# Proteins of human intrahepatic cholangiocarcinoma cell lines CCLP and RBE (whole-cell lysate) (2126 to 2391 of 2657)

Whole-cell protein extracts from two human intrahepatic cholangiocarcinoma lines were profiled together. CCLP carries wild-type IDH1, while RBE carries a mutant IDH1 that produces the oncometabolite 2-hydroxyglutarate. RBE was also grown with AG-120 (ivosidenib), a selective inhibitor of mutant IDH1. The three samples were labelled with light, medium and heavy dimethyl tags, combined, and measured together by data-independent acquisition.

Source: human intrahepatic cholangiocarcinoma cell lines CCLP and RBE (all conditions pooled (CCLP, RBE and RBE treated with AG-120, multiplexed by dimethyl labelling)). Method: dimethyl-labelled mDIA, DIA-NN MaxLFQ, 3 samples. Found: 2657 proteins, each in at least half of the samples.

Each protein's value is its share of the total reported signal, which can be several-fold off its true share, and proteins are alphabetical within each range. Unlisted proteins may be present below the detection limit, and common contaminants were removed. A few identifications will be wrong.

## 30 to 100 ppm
symbol	accession	protein
ABCC4	O15439	ATP-binding cassette sub-family C member 4
ABR	Q12979	Active breakpoint cluster region-related protein
ABRAXAS2	Q15018	BRISC complex subunit Abraxas 2
ACAD10	Q6JQN1	Acyl-CoA dehydrogenase family member 10
ADNP	Q9H2P0	Activity-dependent neuroprotector homeobox protein
ADPGK	Q9BRR6	ADP-dependent glucokinase
AGFG1	P52594	Arf-GAP domain and FG repeat-containing protein 1
AGO2	Q9UKV8	Protein argonaute-2
AHCYL2	Q96HN2	Adenosylhomocysteinase 3
AIDA	Q96BJ3	Axin interactor, dorsalization-associated protein
ANKHD1	Q8IWZ3	Ankyrin repeat and KH domain-containing protein 1
ANLN	Q9NQW6	Anillin
AP3D1	O14617	AP-3 complex subunit delta-1
ARHGEF1	Q92888	Rho guanine nucleotide exchange factor 1
ARID3A	Q99856	AT-rich interactive domain-containing protein 3A
ARL8A	Q96BM9	ADP-ribosylation factor-like protein 8A
ARMC10	Q8N2F6	Armadillo repeat-containing protein 10
ASMTL	O95671	Probable bifunctional dTTP/UTP pyrophosphatase/methyltransferase protein
ASPSCR1	Q9BZE9	Tether containing UBX domain for GLUT4
ATP6V1B2	P21281	V-type proton ATPase subunit B, brain isoform
AUP1	Q9Y679	Lipid droplet-regulating VLDL assembly factor AUP1
BABAM1	Q9NWV8	BRISC and BRCA1-A complex member 1
BAIAP2	Q9UQB8	BAR/IMD domain-containing adapter protein 2
BICD2	Q8TD16	Protein bicaudal D homolog 2
BIN1	O00499	Myc box-dependent-interacting protein 1
BRCC3	P46736	Lys-63-specific deubiquitinase BRCC36
BUD23	O43709	18S rRNA (guanine-N(7))-methyltransferase
CAMK2G	Q13555	Calcium/calmodulin-dependent protein kinase type II subunit gamma
CAP2	P40123	Adenylyl cyclase-associated protein 2
CARS2	Q9HA77	Probable cysteine--tRNA ligase, mitochondrial
CBL	P22681	E3 ubiquitin-protein ligase CBL
CCDC22	O60826	Coiled-coil domain-containing protein 22
CCDC59	Q9P031	Thyroid transcription factor 1-associated protein 26
CD2BP2	O95400	CD2 antigen cytoplasmic tail-binding protein 2
CDC42BPB	Q9Y5S2	Serine/threonine-protein kinase MRCK beta
CDKN1A	P38936	Cyclin-dependent kinase inhibitor 1
CEP170	Q5SW79	Centrosomal protein of 170 kDa
CETN3	O15182	Centrin-3
CIP2A	Q8TCG1	Protein CIP2A
CLIP1	P30622	CAP-Gly domain-containing linker protein 1
COQ5	Q5HYK3	2-methoxy-6-polyprenyl-1,4-benzoquinol methylase, mitochondrial
COQ9	O75208	Ubiquinone biosynthesis protein COQ9, mitochondrial
CORO7	P57737	Coronin-7
COX20	Q5RI15	Cytochrome c oxidase assembly protein COX20, mitochondrial
CRKL	P46109	Crk-like protein
CRLF3	Q8IUI8	Cytokine receptor-like factor 3
CRTAP	O75718	Cartilage-associated protein
CTDP1	Q9Y5B0	RNA polymerase II subunit A C-terminal domain phosphatase
CUL3	Q13618	Cullin-3
CYB5A	P00167	Cytochrome b5
CYP24A1	Q07973	1,25-dihydroxyvitamin D(3) 24-hydroxylase, mitochondrial
DCAF8	Q5TAQ9	DDB1- and CUL4-associated factor 8
DDX41	Q9UJV9	Probable ATP-dependent RNA helicase DDX41
DHX37	Q8IY37	Probable ATP-dependent RNA helicase DHX37
DMAP1	Q9NPF5	DNA methyltransferase 1-associated protein 1
DNAJB12	Q9NXW2	DnaJ homolog subfamily B member 12
DNAJC11	Q9NVH1	DnaJ homolog subfamily C member 11
DNAJC2	Q99543	DnaJ homolog subfamily C member 2
DNMBP	Q6XZF7	Dynamin-binding protein
DNPEP	Q9ULA0	Aspartyl aminopeptidase
DOCK5	Q9H7D0	Dedicator of cytokinesis protein 5
DPF2	Q92785	Zinc finger protein ubi-d4
DPM1	O60762	Dolichol-phosphate mannosyltransferase subunit 1
DPYSL3	Q14195	Dihydropyrimidinase-related protein 3
DSP	P15924	Desmoplakin
EGLN1	Q9GZT9	Egl nine homolog 1
EHBP1	Q8NDI1	EH domain-binding protein 1
EIF2B2	P49770	Translation initiation factor eIF2B subunit beta
EIF2B5	Q13144	Translation initiation factor eIF2B subunit epsilon
ELAC2	Q9BQ52	Zinc phosphodiesterase ELAC protein 2
ELP1	O95163	Elongator complex protein 1
EMC4	Q5J8M3	ER membrane protein complex subunit 4
EML3	Q32P44	Echinoderm microtubule-associated protein-like 3
ERGIC3	Q9Y282	Endoplasmic reticulum-Golgi intermediate compartment protein 3
ESF1	Q9H501	ESF1 homolog
ETFDH	Q16134	Electron transfer flavoprotein-ubiquinone oxidoreductase, mitochondrial
EXOSC6	Q5RKV6	Exosome complex component MTR3
FAF2	Q96CS3	FAS-associated factor 2
FASTKD2	Q9NYY8	FAST kinase domain-containing protein 2, mitochondrial
FKBP15	Q5T1M5	FK506-binding protein 15
FNDC3A	Q9Y2H6	Fibronectin type-III domain-containing protein 3A
FNDC3B	Q53EP0	Fibronectin type III domain-containing protein 3B
FRYL	O94915	Protein furry homolog-like
GALNT2	Q10471	Polypeptide N-acetylgalactosaminyltransferase 2
GATB	O75879	Glutamyl-tRNA(Gln) amidotransferase subunit B, mitochondrial
GLYR1	Q49A26	Cytokine-like nuclear factor N-PAC
GNG10	P50151	Guanine nucleotide-binding protein G(I)/G(S)/G(O) subunit gamma-10
GOLGB1	Q14789	Golgin subfamily B member 1
GPKOW	Q92917	G-patch domain and KOW motifs-containing protein
GTF3C5	Q9Y5Q8	General transcription factor 3C polypeptide 5
HGH1	Q9BTY7	Protein HGH1 homolog
HMGCL	P35914	Hydroxymethylglutaryl-CoA lyase, mitochondrial
HSPA12A	O43301	Heat shock 70 kDa protein 12A
HSPBP1	Q9NZL4	Hsp70-binding protein 1
IDH3B	O43837	Isocitrate dehydrogenase [NAD] subunit beta, mitochondrial
IK	Q13123	Protein Red
ILVBL	A1L0T0	2-hydroxyacyl-CoA lyase 2
ISCU	Q9H1K1	Iron-sulfur cluster assembly enzyme ISCU
KIF2C	Q99661	Kinesin-like protein KIF2C
KIF4A	O95239	Chromosome-associated kinesin KIF4A
KLC2	Q9H0B6	Kinesin light chain 2
LAMA5	O15230	Laminin subunit alpha-5
LAMB1	P07942	Laminin subunit beta-1
LAMTOR1	Q6IAA8	Ragulator complex protein LAMTOR1
LAS1L	Q9Y4W2	Ribosomal biogenesis protein LAS1L
LIG3	P49916	DNA ligase 3
LLPH	Q9BRT6	Protein LLP homolog
LNPK	Q9C0E8	Endoplasmic reticulum junction formation protein lunapark
LUC7L	Q9NQ29	Putative RNA-binding protein Luc7-like 1
MAK16	Q9BXY0	Protein MAK16 homolog
MAN2A1	Q16706	Alpha-mannosidase 2
MARS2	Q96GW9	Methionine--tRNA ligase, mitochondrial
MCMBP	Q9BTE3	Mini-chromosome maintenance complex-binding protein
MECP2	P51608	Methyl-CpG-binding protein 2
MESD	Q14696	LRP chaperone MESD
METTL26	Q96S19	Methyltransferase-like 26
MFAP1	P55081	Microfibrillar-associated protein 1
MFGE8	Q08431	Lactadherin
MFSD10	Q14728	Major facilitator superfamily domain-containing protein 10
MMS19	Q96T76	MMS19 nucleotide excision repair protein homolog
MRPL11	Q9Y3B7	Large ribosomal subunit protein uL11m
MRPL19	P49406	Large ribosomal subunit protein bL19m
MRPL22	Q9NWU5	Large ribosomal subunit protein uL22m
MRPL43	Q8N983	Large ribosomal subunit protein mL43
MRPL47	Q9HD33	Large ribosomal subunit protein uL29m
MRPS12	O15235	Small ribosomal subunit protein uS12m
MRPS25	P82663	Small ribosomal subunit protein mS25
MRPS27	Q92552	Small ribosomal subunit protein mS27
MRPS28	Q9Y2Q9	Small ribosomal subunit protein bS1m
MRPS30	Q9NP92	Large ribosomal subunit protein mL65
MSH6	P52701	DNA mismatch repair protein Msh6
MT2A/MT1G/MT1X	P02795	Metallothionein-2
MYADM	Q96S97	Myeloid-associated differentiation marker
NACC1	Q96RE7	Nucleus accumbens-associated protein 1
NAP1L4	Q99733	Nucleosome assembly protein 1-like 4
NCK1	P16333	SH2/SH3 adapter protein NCK1
NDE1	Q9NXR1	Nuclear distribution protein nudE homolog 1
NDUFAF3	Q9BU61	NADH dehydrogenase [ubiquinone] 1 alpha subcomplex assembly factor 3
NDUFAF4	Q9P032	NADH dehydrogenase [ubiquinone] 1 alpha subcomplex assembly factor 4
NDUFB7	P17568	NADH dehydrogenase [ubiquinone] 1 beta subcomplex subunit 7
NELFCD	Q8IXH7	Negative elongation factor C/D
NFS1	Q9Y697	Cysteine desulfurase
NHERF2	Q15599	Na(+)/H(+) exchange regulatory cofactor NHE-RF2
NHSL1	Q5SYE7	NHS-like protein 1
NOC2L	Q9Y3T9	Nucleolar complex protein 2 homolog
NOC3L	Q8WTT2	Nucleolar complex protein 3 homolog
NOL11	Q9H8H0	Nucleolar protein 11
NOL7	Q9UMY1	U3 small nucleolar RNA-associated protein NOL7
NOP14	P78316	Nucleolar protein 14
NOTCH2	Q04721	Neurogenic locus notch homolog protein 2
NRDC	O43847	Nardilysin
NUP188	Q5SRE5	Nucleoporin NUP188
OTUD4	Q01804	OTU domain-containing protein 4
PAAF1	Q9BRP4	Proteasomal ATPase-associated factor 1
PAF1	Q8N7H5	RNA polymerase II-associated factor 1 homolog
PALM2AKAP2	Q9Y2D5	PALM2-AKAP2 fusion protein
PCYT1A	P49585	Choline-phosphate cytidylyltransferase A
PDXK	O00764	Pyridoxal kinase
PELO	Q9BRX2	Protein pelota homolog
PEX14	O75381	Peroxisomal membrane protein PEX14
PFKFB3	Q16875	6-phosphofructo-2-kinase/fructose-2,6-bisphosphatase 3
PGM2	Q96G03	Phosphopentomutase
PITPNB	P48739	Phosphatidylinositol transfer protein beta isoform
PLPP2	O43688	Phospholipid phosphatase 2
POLA2	Q14181	DNA polymerase alpha subunit B
POLDIP2	Q9Y2S7	Polymerase delta-interacting protein 2
POLR1G	O15446	DNA-directed RNA polymerase I subunit RPA34
POLR2A	P24928	DNA-directed RNA polymerase II subunit RPB1
POLR3C	Q9BUI4	DNA-directed RNA polymerase III subunit RPC3
POM121C/POM121	A8CG34	Nuclear envelope pore membrane protein POM 121C
POP1	Q99575	Ribonucleases P/MRP protein subunit POP1
PPFIBP1	Q86W92	Liprin-beta-1
PPIE	Q9UNP9	Peptidyl-prolyl cis-trans isomerase E
PPIL4	Q8WUA2	Peptidyl-prolyl cis-trans isomerase-like 4
PPL	O60437	Periplakin
PPOX	P50336	Protoporphyrinogen oxidase
PPP2R5E	Q16537	Serine/threonine-protein phosphatase 2A 56 kDa regulatory subunit epsilon isoform
PPP4R2	Q9NY27	Serine/threonine-protein phosphatase 4 regulatory subunit 2
PPP6R3	Q5H9R7	Serine/threonine-protein phosphatase 6 regulatory subunit 3
PREP	P48147	Prolyl endopeptidase
PTPN23	Q9H3S7	Tyrosine-protein phosphatase non-receptor type 23
PTRHD1	Q6GMV3	Putative peptidyl-tRNA hydrolase PTRHD1
QKI	Q96PU8	KH domain-containing RNA-binding protein QKI
RAB11FIP5	Q9BXF6	Rab11 family-interacting protein 5
RAB23	Q9ULC3	Ras-related protein Rab-23
RAB3GAP2	Q9H2M9	Rab3 GTPase-activating protein non-catalytic subunit
RAB6B	Q9NRW1	Ras-related protein Rab-6B
RABL3	Q5HYI8	Rab-like protein 3
RAD23A	P54725	UV excision repair protein RAD23 homolog A
RAP1GDS1	P52306	Rap1 GTPase-GDP dissociation stimulator 1
RAVER1	Q8IY67	Ribonucleoprotein PTB-binding 1
RBBP7	Q16576	Histone-binding protein RBBP7
RBM22	Q9NW64	Pre-mRNA-splicing factor RBM22
RBM25	P49756	RNA-binding protein 25
RBM47	A0AV96	RNA-binding protein 47
RDH11	Q8TC12	Retinol dehydrogenase 11
RDH14	Q9HBH5	Retinol dehydrogenase 14
RELA	Q04206	Transcription factor p65
REPS1	Q96D71	RalBP1-associated Eps domain-containing protein 1
RFC1	P35251	Replication factor C subunit 1
RIOX1	Q9H6W3	Ribosomal oxygenase 1
RNF20	Q5VTR2	E3 ubiquitin-protein ligase BRE1A
RPP38	P78345	Ribonuclease P protein subunit p38
SAP18	O00422	Histone deacetylase complex subunit SAP18
SEC24B	O95487	Protein transport protein Sec24B
SEPTIN10	Q9P0V9	Septin-10
SHOC2	Q9UQ13	Leucine-rich repeat protein SHOC-2
SKIC2	Q15477	Superkiller complex protein 2
SLC25A11	Q02978	Mitochondrial 2-oxoglutarate/malate carrier protein
SNAP29	O95721	Synaptosomal-associated protein 29
SNAPIN	O95295	SNARE-associated protein Snapin
SPAG9	O60271	C-Jun-amino-terminal kinase-interacting protein 4
SPATA20	Q8TB22	Spermatogenesis-associated protein 20
SPIN1	Q9Y657	Spindlin-1
STAT3	P40763	Signal transducer and activator of transcription 3
STK39	Q9UEW8	STE20/SPS1-related proline-alanine-rich protein kinase
STRN3	Q13033	Striatin-3
STX4	Q12846	Syntaxin-4
SUN1	O94901	SUN domain-containing protein 1
SUPT5H	O00267	Transcription elongation factor SPT5
SWAP70	Q9UH65	Switch-associated protein 70
SYNGR2	O43760	Synaptogyrin-2
TACC1	O75410	Transforming acidic coiled-coil-containing protein 1
TBL1XR1	Q9BZK7	F-box-like/WD repeat-containing protein TBL1XR1
TGFBI	Q15582	Transforming growth factor-beta-induced protein ig-h3
THOC1	Q96FV9	THO complex subunit 1
THOC6	Q86W42	THO complex subunit 6
TIMM21	Q9BVV7	Mitochondrial import inner membrane translocase subunit Tim21
TIMM23	O14925	Mitochondrial import inner membrane translocase subunit Tim23
TIMM50	Q3ZCQ8	Mitochondrial import inner membrane translocase subunit TIM50
TIMM8A	O60220	Mitochondrial import inner membrane translocase subunit Tim8 A
TM9SF2	Q99805	Transmembrane 9 superfamily member 2
TMEM43	Q9BTV4	Transmembrane protein 43
TMUB1	Q9BVT8	Transmembrane and ubiquitin-like domain-containing protein 1
TMX2	Q9Y320	Thioredoxin-related transmembrane protein 2
TRAPPC3	O43617	Trafficking protein particle complex subunit 3
TRIM47	Q96LD4	E3 ubiquitin-protein ligase TRIM47
TRIP13	Q15645	Pachytene checkpoint protein 2 homolog
TRMT1	Q9NXH9	tRNA (guanine(26)-N(2))-dimethyltransferase
TUBGCP2	Q9BSJ2	Gamma-tubulin complex component 2
TXLNG	Q9NUQ3	Gamma-taxilin
UBAP2	Q5T6F2	Ubiquitin-associated protein 2
UBE2O	Q9C0C9	(E3-independent) E2 ubiquitin-conjugating enzyme
UBE2S	Q16763	Ubiquitin-conjugating enzyme E2 S
UBL5	Q9BZL1	Ubiquitin-like protein 5
UBXN7	O94888	UBX domain-containing protein 7
UHRF1	Q96T88	E3 ubiquitin-protein ligase UHRF1
UNC45A	Q9H3U1	Protein unc-45 homolog A
USP15	Q9Y4E8	Ubiquitin carboxyl-terminal hydrolase 15
USP8	P40818	Ubiquitin carboxyl-terminal hydrolase 8
VPS37B	Q9H9H4	Vacuolar protein sorting-associated protein 37B
VPS51	Q9UID3	Vacuolar protein sorting-associated protein 51 homolog
WAPL	Q7Z5K2	Wings apart-like protein homolog
WASHC5	Q12768	WASH complex subunit 5
WASL	O00401	Actin nucleation-promoting factor WASL
WDR36	Q8NI36	WD repeat-containing protein 36
WRNIP1	Q96S55	ATPase WRNIP1
XAB2	Q9HCS7	Pre-mRNA-splicing factor SYF1
ZC3H11A	O75152	Zinc finger CCCH domain-containing protein 11A
ZC3H14	Q6PJT7	Zinc finger CCCH domain-containing protein 14
ZC3H18	Q86VM9	Zinc finger CCCH domain-containing protein 18
ZC3HAV1L	Q96H79	Zinc finger CCCH-type antiviral protein 1-like
ZC3HC1	Q86WB0	Zinc finger C3HC-type protein 1
ZCCHC8	Q6NZY4	Zinc finger CCHC domain-containing protein 8
ZNF326	Q5BKZ1	DBIRD complex subunit ZNF326
ZNF622	Q969S3	Cytoplasmic 60S subunit biogenesis factor ZNF622